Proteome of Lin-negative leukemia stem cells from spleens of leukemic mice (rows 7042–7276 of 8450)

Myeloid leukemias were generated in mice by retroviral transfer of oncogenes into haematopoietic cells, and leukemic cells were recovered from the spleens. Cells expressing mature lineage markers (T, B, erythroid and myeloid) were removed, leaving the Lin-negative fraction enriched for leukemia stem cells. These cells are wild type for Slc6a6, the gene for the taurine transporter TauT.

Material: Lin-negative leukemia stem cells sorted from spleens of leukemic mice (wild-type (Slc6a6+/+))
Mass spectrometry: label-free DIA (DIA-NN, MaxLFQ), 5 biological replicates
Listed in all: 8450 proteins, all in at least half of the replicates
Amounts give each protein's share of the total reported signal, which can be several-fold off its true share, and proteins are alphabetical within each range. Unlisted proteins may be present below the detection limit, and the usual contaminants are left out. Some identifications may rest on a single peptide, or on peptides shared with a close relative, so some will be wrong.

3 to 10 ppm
gene	description
Abcd4	Lysosomal cobalamin transporter ABCD4
Acy3	N-acyl-aromatic-L-amino acid amidohydrolase (carboxylate-forming)
Ahr	Aryl hydrocarbon receptor
Alkbh4	Alpha-ketoglutarate-dependent dioxygenase alkB homolog 4
Amd2/Amd1	S-adenosylmethionine decarboxylase proenzyme 2
Angpt1	Angiopoietin-1
Antxr2	Anthrax toxin receptor 2
Ap1ar	AP1AR
Ap5m1	AP-5 complex subunit mu-1
Arhgap35	Rho GTPase-activating protein 35
Armc5	Armadillo repeat-containing protein 5
Ash1l	Histone-lysine N-methyltransferase ASH1L
Asxl1	Polycomb group protein ASXL1
Atg16l2	Protein Atg16l2
Atn1	Atrophin-1
Bcl2l14	Apoptosis facilitator Bcl-2-like protein 14
Bnip3	BCL2/adenovirus E1B 19 kDa protein-interacting protein 3
Brip1	Fanconi anemia group J protein homolog
Brwd1	Bromodomain and WD repeat-containing protein 1
C5ar2	C5a anaphylatoxin chemotactic receptor 2
C9orf72	Guanine nucleotide exchange factor C9orf72 homolog
Capn15	Calpain-15
Casp9	Caspase-9
Ccdc71	Coiled-coil domain-containing protein 71
Ccdc77	Coiled-coil domain-containing protein 77
Ccdc82	Coiled-coil domain-containing protein 82
Ccr1	C-C chemokine receptor type 1
Cd300a	CMRF35-like molecule 8
Cdc37l1	Hsp90 co-chaperone Cdc37-like 1
Cdk10	Cyclin-dependent kinase 10
Cenatac	Centrosomal AT-AC splicing factor
Cenpm	Centromere protein M
Cenpw	Centromere protein W
Cep290	Centrosomal protein of 290 kDa
Cercam	Inactive glycosyltransferase 25 family member 3
Cfap410	Cilia- and flagella-associated protein 410
Cfap97	Cilia- and flagella-associated protein 97
Cfl2	Cofilin-2
Cfp	Properdin
Clca1	Calcium-activated chloride channel regulator 1
Clec16a	Protein CLEC16A
Cluap1	Clusterin-associated protein 1
Cnr2	Cannabinoid receptor 2
Coa8	Cytochrome c oxidase assembly factor 8
Cox19	Cytochrome c oxidase assembly protein COX19
Cpq	Carboxypeptidase Q
Cptp	Ceramide-1-phosphate transfer protein
Csf2ra	Granulocyte-macrophage colony-stimulating factor receptor subunit alpha
Cyld	Ubiquitin carboxyl-terminal hydrolase CYLD
Cyth1	Cytohesin-1
Dab2ip	Disabled homolog 2-interacting protein
Dcun1d2	DCN1-like protein 2
Dennd5a	DENN domain-containing protein 5A
Depdc1b	DEP domain-containing protein 1B
Dnajc25	DnaJ homolog subfamily C member 25
Dop1a	Protein DOP1A
Eef1a2	Elongation factor 1-alpha 2
Eogt	EGF domain-specific O-linked N-acetylglucosamine transferase
Epc1	Enhancer of polycomb homolog 1
Epor	Erythropoietin receptor
Ermap	Erythroid membrane-associated protein
Ern1	Serine/threonine-protein kinase/endoribonuclease IRE1
Extl3	Exostosin-like 3
F11r	Junctional adhesion molecule A
Fam151b	Protein FAM151B
Fancg	Fanconi anemia group G protein homolog
Fancl	E3 ubiquitin-protein ligase FANCL
Fbxl19	F-box/LRR-repeat protein 19
Fbxo5	F-box only protein 5
Fchsd1	F-BAR and double SH3 domains protein 1
Fchsd2	F-BAR and double SH3 domains protein 2
Foxj2	Forkhead box protein J2
Fzr1	Fizzy-related protein homolog
Gabarap	Gamma-aminobutyric acid receptor-associated protein
Gc	Vitamin D-binding protein
Gen1	Flap endonuclease GEN homolog 1
Gfod1	Glucose-fructose oxidoreductase domain-containing protein 1
Gls2	Glutaminase liver isoform, mitochondrial
Gm35315	Predicted gene, 35315
Golga1	Golgin subfamily A member 1
Gpank1	G patch domain and ankyrin repeat-containing protein 1
Gpatch3	G patch domain-containing protein 3
Gypc	Glycophorin-C
Hace1	E3 ubiquitin-protein ligase HACE1
Hck	Tyrosine-protein kinase HCK
Helq	Helicase POLQ-like
Herpud1	Homocysteine-responsive endoplasmic reticulum-resident ubiquitin-like domain member 1 protein
Hmgcr	3-hydroxy-3-methylglutaryl-coenzyme A reductase
Hoxc6	Homeobox protein Hox-C6
Hrob	Homologous recombination OB-fold protein
Iqcb1	IQ calmodulin-binding motif-containing protein 1
Irgm2	Immunity-related GTPase family M protein 2
Itfg1	T-cell immunomodulatory protein
Itih3	Inter-alpha-trypsin inhibitor heavy chain H3
Kbtbd7	Kelch repeat and BTB (POZ) domain-containing 7
Kbtbd8	Kelch repeat and BTB domain-containing protein 8
Kif21b	Kinesin-like protein KIF21B
Klhl42	Kelch-like protein 42
Kmt5b	Histone-lysine N-methyltransferase KMT5B
Lats2	Serine/threonine-protein kinase LATS2
Lfng	Beta-1,3-N-acetylglucosaminyltransferase lunatic fringe
Lpcat2	Lysophosphatidylcholine acyltransferase 2
Lpcat4	Lysophospholipid acyltransferase LPCAT4
Lrsam1	E3 ubiquitin-protein ligase LRSAM1
Lto1	Protein LTO1 homolog
Lyrm2	LYR motif-containing protein 2
Lyrm7	Complex III assembly factor LYRM7
Lyrm9	LYR motif-containing protein 9
Magi3	Membrane-associated guanylate kinase, WW and PDZ domain-containing protein 3
Mbd4	Methyl-CpG-binding domain protein 4
Mblac1	Metallo-beta-lactamase domain-containing protein 1
Mcm8	DNA helicase MCM8
Mex3c	RNA-binding E3 ubiquitin-protein ligase MEX3C
Mfap3	Microfibril-associated glycoprotein 3
Mif4gd	MIF4G domain-containing protein
Mindy2	Ubiquitin carboxyl-terminal hydrolase MINDY-2
Mlx	Max-like protein X
Mmp14	Matrix metalloproteinase-14
Mon1a	Vacuolar fusion protein MON1 homolog A
Mpnd	MPN domain-containing protein
Msantd2	Myb/SANT-like DNA-binding domain-containing protein 2
Mus81	Structure-specific endonuclease subunit MUS81
Naprt	Nicotinate phosphoribosyltransferase
Nckipsd	NCK-interacting protein with SH3 domain
Ncoa1	Nuclear receptor coactivator 1
Ncoa7	Nuclear receptor coactivator 7
Ndst1	Bifunctional heparan sulfate N-deacetylase/N-sulfotransferase 1
Nf2	Merlin
Nprl3	GATOR1 complex protein NPRL3
Nrif1	Neurotrophin receptor-interacting factor 1
Oaf	Out at first protein homolog
Pacrgl	PACRG-like protein
Pak4	Serine/threonine-protein kinase PAK 4
Paxx	Protein PAXX
Pcgf5	Polycomb group RING finger protein 5
Pcnx3	Pecanex-like protein 3
Pde4a	3',5'-cyclic-AMP phosphodiesterase 4A
Phlda3	Pleckstrin homology-like domain family A member 3
Phospho1	Phosphoethanolamine/phosphocholine phosphatase
Pign	GPI ethanolamine phosphate transferase 1
Pik3r2	Phosphatidylinositol 3-kinase regulatory subunit beta
Pim1	Serine/threonine-protein kinase pim-1
Pla2g6	85/88 kDa calcium-independent phospholipase A2
Plod2	Procollagen-lysine,2-oxoglutarate 5-dioxygenase 2
Poll	DNA polymerase lambda
Polr2i	DNA-directed RNA polymerase II subunit RPB9
Pomt2	Protein O-mannosyl-transferase 2
Prdm10	PR domain zinc finger protein 10
Prelid3b	PRELI domain containing protein 3B
Prkci	Protein kinase C iota type
Prr14l	Proline-rich 14-like
Prrg4	Transmembrane gamma-carboxyglutamic acid protein 4
Ptdss1	Phosphatidylserine synthase 1
Ptgir	Prostacyclin receptor
Ptk2	Focal adhesion kinase 1
Ptp4a3	Protein tyrosine phosphatase type IVA 3
Ptrh1	Probable peptidyl-tRNA hydrolase
Q8VCE4	Uncharacterized protein C9orf40 homolog
Q91WE4	UPF0729 protein C18orf32 homolog
Q9CRW3	UPF0538 protein C2orf76 homolog
R3hdm4	R3H domain-containing protein 4
Rab11fip5	Rab11 family-interacting protein 5
Rabl3	Rab-like protein 3
Rad54b	DNA repair and recombination protein RAD54B
Ranbp6	Ran-binding protein 6
Rhbdd3	Rhomboid domain-containing protein 3
Rnft1	E3 ubiquitin-protein ligase RNFT1
Rsad2	S-adenosylmethionine-dependent nucleotide dehydratase RSAD2
Rwdd2b	RWD domain-containing protein 2B
Samd4b	Protein Smaug homolog 2
Sec14l2	SEC14-like protein 2
Selenom	Selenoprotein M
Sesn2	Sestrin-2
Shpk	Sedoheptulokinase
Shtn1	Shootin-1
Sike1	Suppressor of IKBKE 1
Sirpa	Tyrosine-protein phosphatase non-receptor type substrate 1
Slc12a4	Solute carrier family 12 member 4
Slc12a7	Solute carrier family 12 member 7
Slc25a28	Mitoferrin-2
Slc25a35	Solute carrier family 25 member 35
Slc25a40	Mitochondrial glutathione transporter SLC25A40
Slc38a7	Sodium-coupled neutral amino acid transporter 7
Slc40a1	Ferroportin
Slc43a2	Large neutral amino acids transporter small subunit 4
Slc4a7	Sodium bicarbonate cotransporter 3
Snx11	Sorting nexin-11
Snx18	Sorting nexin-18
Sort1	Sortilin
Spata2	Spermatogenesis-associated protein 2
Spop	Speckle-type POZ protein
Spred1	Sprouty-related, EVH1 domain-containing protein 1
Spry1	Protein sprouty homolog 1
Ss18	Protein SSXT
St14	Suppressor of tumorigenicity 14 protein homolog
Stambpl1	AMSH-like protease
Stk40	Serine/threonine-protein kinase 40
Sumf1	Formylglycine-generating enzyme
Taf9b	Transcription initiation factor TFIID subunit 9B
Tasl	TLR adapter interacting with SLC15A4 on the lysosome
Tbrg1	Transforming growth factor beta regulator 1
Tec	Tyrosine-protein kinase Tec
Tepsin	AP-4 complex accessory subunit Tepsin
Tex2	Testis-expressed protein 2
Tk2	Thymidine kinase 2, mitochondrial
Tmem129	E3 ubiquitin-protein ligase TM129
Tmem161b	Transmembrane protein 161B
Tmem38b	Trimeric intracellular cation channel type B
Tmem40	Transmembrane protein 40
Tmub1	Transmembrane and ubiquitin-like domain-containing protein 1
Tnfaip3	Tumor necrosis factor alpha-induced protein 3
Tnfrsf10b	Tumor necrosis factor receptor superfamily member 10B
Tnfsf14	Tumor necrosis factor ligand superfamily member 14
Traf3	TNF receptor-associated factor 3
Traf3ip1	TRAF3-interacting protein 1
Trim47	E3 ubiquitin-protein ligase TRIM47
Trmt44	Probable tRNA (uracil-O(2)-)-methyltransferase
Tspan33	Tetraspanin-33
Ttc3	E3 ubiquitin-protein ligase TTC3
Ttc7b	Tetratricopeptide repeat protein 7B
Tube1	Tubulin epsilon chain
Tug1	Taurine up-regulated 1 protein
Uqcc3	Ubiquinol-cytochrome-c reductase complex assembly factor 3
Usp37	Ubiquitin carboxyl-terminal hydrolase 37
Usp40	Ubiquitin carboxyl-terminal hydrolase 40
Uty	Histone demethylase UTY
Vcam1	Vascular cell adhesion protein 1
Wasl	Actin nucleation-promoting factor WASL
Zbtb3	Zinc finger and BTB domain-containing protein 3
Zfp292	Zinc finger protein 292
Zfp825	Zinc finger protein 825
Zfyve1	Zinc finger FYVE domain-containing protein 1
Zmym1	Zinc finger, MYM domain-containing 1
Znhit1	Zinc finger HIT domain-containing protein 1
Zscan21	Zinc finger and SCAN domain-containing protein 21